Lrfn4 (Leucine-rich repeat and fibronectin type-III domain-containing protein 4) in Mus musculus [Q80XU8]

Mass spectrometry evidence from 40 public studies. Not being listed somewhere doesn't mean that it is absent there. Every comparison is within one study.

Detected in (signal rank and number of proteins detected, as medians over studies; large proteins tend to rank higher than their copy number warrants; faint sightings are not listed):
• cortex: rank 2800 of 6700 (1 study)
• cortical neurons: rank 3100 of 6900 (3 studies, 2000 to 5500)
• dentate gyrus: rank 2600 of 4700 (1 study)
• hippocampal neurons: rank 3300 of 7300 (2 studies, 2900 to 3800)
• primary neurons: rank 3800 of 9200 (1 study)
• hippocampus: rank 3300 of 6800 (9 studies, middle half 3200 to 3800)
• cerebral cortex: rank 3400 of 7100 (4 studies, 2800 to 3700)
• nucleus accumbens: rank 3000 of 5400 (1 study)
• retina: rank 4000 of 7700 (1 study)
• striatum: rank 4400 of 7200 (2 studies, 3800 to 5000)
• hypothalamus: rank 4400 of 7100 (3 studies, 3600 to 4600)
• brain: rank 4500 of 7400 (9 studies, middle half 3700 to 5000)
• prefrontal cortex: rank 4300 of 6400 (1 study)
• MIN6 cells: rank 5500 of 8300 (1 study)
• thalamus: rank 5700 of 8800 (1 study)

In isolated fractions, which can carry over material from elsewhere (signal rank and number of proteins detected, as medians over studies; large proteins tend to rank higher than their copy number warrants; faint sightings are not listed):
• bone marrow, membranes: rank 1900 of 8900 (1 study)

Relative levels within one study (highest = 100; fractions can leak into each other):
• fractions of 4T1 cells: motile vesicles 100, 2800 g pellet 55, blebbisomes 35, small extracellular vesicles 24, down to large extracellular vesicles 18

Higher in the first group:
• neocortex lysate of CD-1 mice | P0 vs E17 | 1.6× (n=3)

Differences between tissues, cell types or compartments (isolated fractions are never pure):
• extracellular vesicles from mouse 4T1 breast cancer cells | MoVes vs small EVs | 4.7× higher (n=3)
• extracellular vesicles from mouse 4T1 breast cancer cells | MoVes vs large EVs | 4.8× higher (n=3)
• Mus musculus | brain capillary fraction vs whole brain lysate | quantified only in whole brain (n=4)

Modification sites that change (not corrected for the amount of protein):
• S627 phosphorylation (Q80XU8): striatum of mice | low dose SKF vs vehicle | 4× higher (n=4)